## TG 20:3_42:9

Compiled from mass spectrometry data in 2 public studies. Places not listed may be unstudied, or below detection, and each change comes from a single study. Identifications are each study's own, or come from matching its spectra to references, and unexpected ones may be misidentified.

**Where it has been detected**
liver tumor (Mus musculus): 1 study

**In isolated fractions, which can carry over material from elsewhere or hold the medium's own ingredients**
SH-SY5Y cells, endolysosomes (Homo sapiens): 1 study

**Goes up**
liver of adult male C57BL/6N mice | high fat diet vs control diet, both PBS injected | 6.1-fold (n=4)
hepatocellular carcinoma tumor tissue of adult male C57BL/6N mice vs liver of adult male C57BL/6N mice | tumor vs adjacent liver, high fat diet with diethylnitrosamine | 6.3-fold (n=4)